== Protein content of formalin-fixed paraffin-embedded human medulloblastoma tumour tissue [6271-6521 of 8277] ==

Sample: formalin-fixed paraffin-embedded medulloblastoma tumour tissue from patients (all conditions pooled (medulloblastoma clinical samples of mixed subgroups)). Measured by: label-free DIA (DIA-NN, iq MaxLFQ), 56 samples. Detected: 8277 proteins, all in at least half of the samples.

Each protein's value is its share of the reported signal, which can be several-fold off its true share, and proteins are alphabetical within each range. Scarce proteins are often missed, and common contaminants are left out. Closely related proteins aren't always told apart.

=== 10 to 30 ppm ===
{"gene": "ABCA3", "description": "Phospholipid-transporting ATPase ABCA3"}
{"gene": "ABHD17B", "description": "Alpha/beta hydrolase domain-containing protein 17B"}
{"gene": "ABI3", "description": "ABI gene family member 3"}
{"gene": "ABLIM3", "description": "Actin-binding LIM protein 3"}
{"gene": "ACOX3", "description": "Peroxisomal acyl-coenzyme A oxidase 3"}
{"gene": "ACTMAP", "description": "Actin maturation protease"}
{"gene": "ADGRL2", "description": "Adhesion G protein-coupled receptor L2"}
{"gene": "AGTPBP1", "description": "Cytosolic carboxypeptidase 1"}
{"gene": "AMIGO1", "description": "Amphoterin-induced protein 1"}
{"gene": "AP1G2", "description": "AP-1 complex subunit gamma-like 2"}
{"gene": "APOC1", "description": "Apolipoprotein C-I"}
{"gene": "AQP4", "description": "Aquaporin-4"}
{"gene": "ARAF", "description": "Serine/threonine-protein kinase A-Raf"}
{"gene": "ARHGAP42", "description": "Rho GTPase-activating protein 42"}
{"gene": "ARMT1", "description": "Damage-control phosphatase ARMT1"}
{"gene": "ATP13A2", "description": "Polyamine-transporting ATPase 13A2"}
{"gene": "ATP8A2", "description": "Phospholipid-transporting ATPase IB"}
{"gene": "AURKB", "description": "Aurora kinase B"}
{"gene": "B3GLCT", "description": "Beta-1,3-glucosyltransferase"}
{"gene": "B4GALNT1", "description": "Beta-1,4 N-acetylgalactosaminyltransferase 1"}
{"gene": "BCL9", "description": "B-cell CLL/lymphoma 9 protein"}
{"gene": "BEND5", "description": "BEN domain-containing protein 5"}
{"gene": "BIN2", "description": "Bridging integrator 2"}
{"gene": "BLOC1S4", "description": "Biogenesis of lysosome-related organelles complex 1 subunit 4"}
{"gene": "BLTP3A", "description": "Bridge-like lipid transfer protein family member 3A"}
{"gene": "BRD9", "description": "Bromodomain-containing protein 9"}
{"gene": "BRPF3", "description": "Bromodomain and PHD finger-containing protein 3"}
{"gene": "BRWD1", "description": "Bromodomain and WD repeat-containing protein 1"}
{"gene": "C11orf96", "description": "Uncharacterized protein C11orf96"}
{"gene": "C1D", "description": "Nuclear nucleic acid-binding protein C1D"}
{"gene": "C1QA", "description": "Complement C1q subcomponent subunit A"}
{"gene": "CA8", "description": "Carbonic anhydrase-related protein"}
{"gene": "CABLES1", "description": "CDK5 and ABL1 enzyme substrate 1"}
{"gene": "CACNB3", "description": "Voltage-dependent L-type calcium channel subunit beta-3"}
{"gene": "CALCOCO2", "description": "Calcium-binding and coiled-coil domain-containing protein 2"}
{"gene": "CC2D1B", "description": "Coiled-coil and C2 domain-containing protein 1B"}
{"gene": "CCDC59", "description": "Thyroid transcription factor 1-associated protein 26"}
{"gene": "CCDC97", "description": "Coiled-coil domain-containing protein 97"}
{"gene": "CCNT2", "description": "Cyclin-T2"}
{"gene": "CD151", "description": "CD151 antigen"}
{"gene": "CDKAL1", "description": "Threonylcarbamoyladenosine tRNA methylthiotransferase"}
{"gene": "CDYL", "description": "Chromodomain Y-like protein"}
{"gene": "CETN2", "description": "Centrin-2"}
{"gene": "CHST14", "description": "Carbohydrate sulfotransferase 14"}
{"gene": "CKAP2L", "description": "Cytoskeleton-associated protein 2-like"}
{"gene": "CLK1", "description": "Dual specificity protein kinase CLK1"}
{"gene": "CNBP", "description": "CCHC-type zinc finger nucleic acid binding protein"}
{"gene": "CNTROB", "description": "Centrobin"}
{"gene": "COBLL1", "description": "Cordon-bleu protein-like 1"}
{"gene": "COQ8B", "description": "Atypical kinase COQ8B, mitochondrial"}
{"gene": "CSDC2", "description": "Cold shock domain-containing protein C2"}
{"gene": "CYBC1", "description": "Cytochrome b-245 chaperone 1"}
{"gene": "CYTH3", "description": "Cytohesin-3"}
{"gene": "DENND10", "description": "DENN domain-containing protein 10"}
{"gene": "DENND2B", "description": "DENN domain-containing protein 2B"}
{"gene": "DGKG", "description": "Diacylglycerol kinase gamma"}
{"gene": "DHODH", "description": "Dihydroorotate dehydrogenase (quinone), mitochondrial"}
{"gene": "DNAJC16", "description": "DnaJ homolog subfamily C member 16"}
{"gene": "DOCK8", "description": "Dedicator of cytokinesis protein 8"}
{"gene": "DPEP1", "description": "Dipeptidase 1"}
{"gene": "DPH5", "description": "Diphthine methyl ester synthase"}
{"gene": "DSCC1", "description": "Sister chromatid cohesion protein DCC1"}
{"gene": "DTNB/DTNA", "description": "Dystrobrevin beta"}
{"gene": "EBAG9", "description": "Receptor-binding cancer antigen expressed on SiSo cells"}
{"gene": "ECD", "description": "Protein ecdysoneless homolog"}
{"gene": "ECE1", "description": "Endothelin-converting enzyme 1"}
{"gene": "ECSIT", "description": "Evolutionarily conserved signaling intermediate in Toll pathway, mitochondrial"}
{"gene": "EEPD1", "description": "Endonuclease/exonuclease/phosphatase family domain-containing protein 1"}
{"gene": "EOGT", "description": "EGF domain-specific O-linked N-acetylglucosamine transferase"}
{"gene": "EPC1", "description": "Enhancer of polycomb homolog 1"}
{"gene": "EPG5", "description": "Ectopic P granules protein 5 homolog"}
{"gene": "ERG28", "description": "Ergosterol biosynthetic protein 28 homolog"}
{"gene": "EXTL3", "description": "Exostosin-like 3"}
{"gene": "FAAP100", "description": "Fanconi anemia core complex-associated protein 100"}
{"gene": "FAM221A", "description": "Protein FAM221A"}
{"gene": "FAM89B", "description": "Leucine repeat adapter protein 25"}
{"gene": "FAM98C", "description": "Protein FAM98C"}
{"gene": "FASTKD2", "description": "FAST kinase domain-containing protein 2, mitochondrial"}
{"gene": "FBRSL1", "description": "Fibrosin-1-like protein"}
{"gene": "FBXO28", "description": "F-box only protein 28"}
{"gene": "FBXO41", "description": "F-box only protein 41"}
{"gene": "FCF1", "description": "rRNA-processing protein FCF1 homolog"}
{"gene": "FCGR3A", "description": "Low affinity immunoglobulin gamma Fc region receptor III-A"}
{"gene": "FDFT1", "description": "Squalene synthase"}
{"gene": "FDX1", "description": "Adrenodoxin, mitochondrial"}
{"gene": "FGD1", "description": "FYVE, RhoGEF and PH domain-containing protein 1"}
{"gene": "FPGT", "description": "Fucose-1-phosphate guanylyltransferase"}
{"gene": "FUT8", "description": "Alpha-(1,6)-fucosyltransferase"}
{"gene": "FZD1", "description": "Frizzled-1"}
{"gene": "GAB1", "description": "GRB2-associated-binding protein 1"}
{"gene": "GABRG2", "description": "Gamma-aminobutyric acid receptor subunit gamma-2"}
{"gene": "GALNT10", "description": "Polypeptide N-acetylgalactosaminyltransferase 10"}
{"gene": "GAS7", "description": "Growth arrest-specific protein 7"}
{"gene": "GFOD2", "description": "Glucose-fructose oxidoreductase domain-containing protein 2"}
{"gene": "GNG4", "description": "Guanine nucleotide-binding protein G(I)/G(S)/G(O) subunit gamma-4"}
{"gene": "GPATCH4", "description": "G patch domain-containing protein 4"}
{"gene": "GPR89A/GPR89B", "description": "Golgi pH regulator A"}
{"gene": "GPS2", "description": "G protein pathway suppressor 2"}
{"gene": "GRB10", "description": "Growth factor receptor-bound protein 10"}
{"gene": "GTF2E2", "description": "Transcription initiation factor IIE subunit beta"}
{"gene": "GTSE1", "description": "G2 and S phase-expressed protein 1"}
{"gene": "GUCY1A1", "description": "Guanylate cyclase soluble subunit alpha-1"}
{"gene": "HDAC8", "description": "Histone deacetylase 8"}
{"gene": "HEATR6", "description": "HEAT repeat-containing protein 6"}
{"gene": "HMCN1", "description": "Hemicentin-1"}
{"gene": "HOOK2", "description": "Protein Hook homolog 2"}
{"gene": "HSD11B2", "description": "11-beta-hydroxysteroid dehydrogenase type 2"}
{"gene": "HSP90AB4P", "description": "Putative heat shock protein HSP 90-beta 4"}
{"gene": "INPP5E", "description": "Phosphatidylinositol polyphosphate 5-phosphatase type IV"}
{"gene": "IRF2", "description": "Interferon regulatory factor 2"}
{"gene": "IRS1", "description": "Insulin receptor substrate 1"}
{"gene": "JAGN1", "description": "Protein jagunal homolog 1"}
{"gene": "KAT2A", "description": "Histone acetyltransferase KAT2A"}
{"gene": "KDM4B", "description": "Lysine-specific demethylase 4B"}
{"gene": "KIAA1958", "description": "Uncharacterized protein KIAA1958"}
{"gene": "KIF20A", "description": "Kinesin-like protein KIF20A"}
{"gene": "KLHDC2", "description": "Kelch domain-containing protein 2"}
{"gene": "KLHDC8A", "description": "Kelch domain-containing protein 8A"}
{"gene": "KMT2E", "description": "Inactive histone-lysine N-methyltransferase 2E"}
{"gene": "KNOP1", "description": "Lysine-rich nucleolar protein 1"}
{"gene": "KXD1", "description": "KxDL motif-containing protein 1"}
{"gene": "LACTB2", "description": "Endoribonuclease LACTB2"}
{"gene": "LCMT2", "description": "tRNA wybutosine-synthesizing protein 4"}
{"gene": "LGMN", "description": "Legumain"}
{"gene": "LLPH", "description": "Protein LLP homolog"}
{"gene": "LONRF2", "description": "LON peptidase N-terminal domain and RING finger protein 2"}
{"gene": "LRIG1", "description": "Leucine-rich repeats and immunoglobulin-like domains protein 1"}
{"gene": "LRRC38", "description": "Leucine-rich repeat-containing protein 38"}
{"gene": "LTV1", "description": "Protein LTV1 homolog"}
{"gene": "LYRM2", "description": "LYR motif-containing protein 2"}
{"gene": "MAP3K4", "description": "Mitogen-activated protein kinase kinase kinase 4"}
{"gene": "MARF1", "description": "Meiosis regulator and mRNA stability factor 1"}
{"gene": "MCAT", "description": "Malonyl-CoA-acyl carrier protein transacylase, mitochondrial"}
{"gene": "MCL1", "description": "Induced myeloid leukemia cell differentiation protein Mcl-1"}
{"gene": "MEA1", "description": "Male-enhanced antigen 1"}
{"gene": "MED10", "description": "Mediator of RNA polymerase II transcription subunit 10"}
{"gene": "MGAT5", "description": "Alpha-1,6-mannosylglycoprotein 6-beta-N-acetylglucosaminyltransferase A"}
{"gene": "MIF4GD", "description": "MIF4G domain-containing protein"}
{"gene": "MMP2", "description": "72 kDa type IV collagenase"}
{"gene": "MNDA", "description": "Myeloid cell nuclear differentiation antigen"}
{"gene": "MT-ATP8", "description": "ATP synthase F(0) complex subunit 8"}
{"gene": "MTF2", "description": "Metal-response element-binding transcription factor 2"}
{"gene": "MTFMT", "description": "Methionyl-tRNA formyltransferase, mitochondrial"}
{"gene": "NBDY", "description": "Negative regulator of P-body association"}
{"gene": "NCAPH2", "description": "Condensin-2 complex subunit H2"}
{"gene": "NCOA2", "description": "Nuclear receptor coactivator 2"}
{"gene": "NDE1", "description": "Nuclear distribution protein nudE homolog 1"}
{"gene": "NDUFAF1", "description": "Complex I intermediate-associated protein 30, mitochondrial"}
{"gene": "NDUFAF5", "description": "Arginine-hydroxylase NDUFAF5, mitochondrial"}
{"gene": "NEK4", "description": "Serine/threonine-protein kinase Nek4"}
{"gene": "NEURL4", "description": "Neuralized-like protein 4"}
{"gene": "NFKB2", "description": "Nuclear factor NF-kappa-B p100 subunit"}
{"gene": "NMD3", "description": "60S ribosomal export protein NMD3"}
{"gene": "NPRL3", "description": "GATOR1 complex protein NPRL3"}
{"gene": "NPTXR", "description": "Neuronal pentraxin receptor"}
{"gene": "NSUN4", "description": "5-cytosine rRNA methyltransferase NSUN4"}
{"gene": "NUDT14", "description": "Uridine diphosphate glucose pyrophosphatase NUDT14"}
{"gene": "NYNRIN", "description": "Protein NYNRIN"}
{"gene": "OMD", "description": "Osteomodulin"}
{"gene": "P4HA2", "description": "Prolyl 4-hydroxylase subunit alpha-2"}
{"gene": "PABIR1", "description": "PPP2R1A-PPP2R2A-interacting phosphatase regulator 1"}
{"gene": "PAK3", "description": "Serine/threonine-protein kinase PAK 3"}
{"gene": "PALMD", "description": "Palmdelphin"}
{"gene": "PATJ", "description": "InaD-like protein"}
{"gene": "PCSK1N", "description": "ProSAAS"}
{"gene": "PDCD2", "description": "Programmed cell death protein 2"}
{"gene": "PDE7A", "description": "High affinity 3',5'-cyclic-AMP phosphodiesterase 7A"}
{"gene": "PLS1", "description": "Plastin-1"}
{"gene": "POLE", "description": "DNA polymerase epsilon catalytic subunit A"}
{"gene": "POT1", "description": "Protection of telomeres protein 1"}
{"gene": "PRKAG2", "description": "5'-AMP-activated protein kinase subunit gamma-2"}
{"gene": "PRXL2B", "description": "Prostamide/prostaglandin F synthase"}
{"gene": "PSD", "description": "PH and SEC7 domain-containing protein 1"}
{"gene": "PTRH1", "description": "Peptidyl-tRNA hydrolase"}
{"gene": "PTX3", "description": "Pentraxin-related protein PTX3"}
{"gene": "QPCT", "description": "Glutaminyl-peptide cyclotransferase"}
{"gene": "RAB11FIP5", "description": "Rab11 family-interacting protein 5"}
{"gene": "RAB9B", "description": "Ras-related protein Rab-9B"}
{"gene": "RAMACL/RAMAC", "description": "RNA guanine-N7 methyltransferase-activating subunit-like protein"}
{"gene": "RASA2", "description": "Ras GTPase-activating protein 2"}
{"gene": "RBPMS", "description": "RNA-binding protein with multiple splicing"}
{"gene": "RC3H2", "description": "Roquin-2"}
{"gene": "RDH10", "description": "Retinol dehydrogenase 10"}
{"gene": "RNASET2", "description": "Ribonuclease T2"}
{"gene": "RNF14", "description": "E3 ubiquitin-protein ligase RNF14"}
{"gene": "RNF146", "description": "E3 ubiquitin-protein ligase RNF146"}
{"gene": "RRP7A", "description": "Ribosomal RNA-processing protein 7 homolog A"}
{"gene": "RSAD1", "description": "Radical S-adenosyl methionine domain-containing protein 1, mitochondrial"}
{"gene": "RWDD1", "description": "RWD domain-containing protein 1"}
{"gene": "S100A12", "description": "Protein S100-A12"}
{"gene": "SAC3D1", "description": "SAC3 domain-containing protein 1"}
{"gene": "SAV1", "description": "Protein salvador homolog 1"}
{"gene": "SCAP", "description": "Sterol regulatory element-binding protein cleavage-activating protein"}
{"gene": "SCRT1", "description": "Transcriptional repressor scratch 1"}
{"gene": "SEMA4B", "description": "Semaphorin-4B"}
{"gene": "SHARPIN", "description": "Sharpin"}
{"gene": "SHROOM2", "description": "Protein Shroom2"}
{"gene": "SLC22A23", "description": "Solute carrier family 22 member 23"}
{"gene": "SLC25A25", "description": "Mitochondrial adenyl nucleotide antiporter SLC25A25"}
{"gene": "SLC25A29", "description": "Mitochondrial basic amino acids transporter"}
{"gene": "SLC6A3", "description": "Sodium-dependent dopamine transporter"}
{"gene": "SLC8A3", "description": "Sodium/calcium exchanger 3"}
{"gene": "SMURF2", "description": "E3 ubiquitin-protein ligase SMURF2"}
{"gene": "SNAPC4", "description": "snRNA-activating protein complex subunit 4"}
{"gene": "SNCAIP", "description": "Synphilin-1"}
{"gene": "SNX33", "description": "Sorting nexin-33"}
{"gene": "SPATA33", "description": "Spermatogenesis-associated protein 33"}
{"gene": "SPP1", "description": "Osteopontin"}
{"gene": "SREBF2", "description": "Sterol regulatory element-binding protein 2"}
{"gene": "STIM2", "description": "Stromal interaction molecule 2"}
{"gene": "STOX2", "description": "Storkhead-box protein 2"}
{"gene": "SUFU", "description": "Suppressor of fused homolog"}
{"gene": "SULT4A1", "description": "Sulfotransferase 4A1"}
{"gene": "SUPT20H", "description": "Transcription factor SPT20 homolog"}
{"gene": "SYT6", "description": "Synaptotagmin-6"}
{"gene": "TBC1D1", "description": "TBC1 domain family member 1"}
{"gene": "TBC1D22B", "description": "TBC1 domain family member 22B"}
{"gene": "TIAM1", "description": "Rho guanine nucleotide exchange factor TIAM1"}
{"gene": "TMEM41B", "description": "Transmembrane protein 41B"}
{"gene": "TMEM87A", "description": "Transmembrane protein 87A"}
{"gene": "TMF1", "description": "TATA element modulatory factor"}
{"gene": "TPBG", "description": "Trophoblast glycoprotein"}
{"gene": "TRIM27", "description": "Zinc finger protein RFP"}
{"gene": "TRMU", "description": "Mitochondrial tRNA-specific 2-thiouridylase 1"}
{"gene": "TSR3", "description": "18S rRNA aminocarboxypropyltransferase"}
{"gene": "TTC27", "description": "Tetratricopeptide repeat protein 27"}
{"gene": "TTPAL", "description": "Alpha-tocopherol transfer protein-like"}
{"gene": "UACA", "description": "Uveal autoantigen with coiled-coil domains and ankyrin repeats"}
{"gene": "UBA7", "description": "Ubiquitin-like modifier-activating enzyme 7"}
{"gene": "UBAP2", "description": "Ubiquitin-associated protein 2"}
{"gene": "USP16", "description": "Ubiquitin carboxyl-terminal hydrolase 16"}
{"gene": "USP32", "description": "Ubiquitin carboxyl-terminal hydrolase 32"}
{"gene": "USP35", "description": "Ubiquitin carboxyl-terminal hydrolase 35"}
{"gene": "UTY/KDM6A", "description": "Histone demethylase UTY"}
{"gene": "VASN", "description": "Vasorin"}
{"gene": "VEZT", "description": "Vezatin"}
{"gene": "VMP1", "description": "Vacuole membrane protein 1"}
{"gene": "VPS37A", "description": "Vacuolar protein sorting-associated protein 37A"}
{"gene": "WDR35", "description": "WD repeat-containing protein 35"}
{"gene": "WDR54", "description": "WD repeat-containing protein 54"}
{"gene": "WDR55", "description": "WD repeat-containing protein 55"}
{"gene": "WDR59", "description": "GATOR2 complex protein WDR59"}
{"gene": "WWP2", "description": "NEDD4-like E3 ubiquitin-protein ligase WWP2"}
{"gene": "YBX3", "description": "Y-box-binding protein 3"}
{"gene": "ZBTB12", "description": "Zinc finger and BTB domain-containing protein 12"}
{"gene": "ZFP62", "description": "Zinc finger protein 62 homolog"}
{"gene": "ZKSCAN4", "description": "Zinc finger protein with KRAB and SCAN domains 4"}
{"gene": "ZMAT4", "description": "Zinc finger matrin-type protein 4"}
{"gene": "ZNF25", "description": "Zinc finger protein 25"}
{"gene": "ZNF608", "description": "Zinc finger protein 608"}
{"gene": "ZNF644", "description": "Zinc finger protein 644"}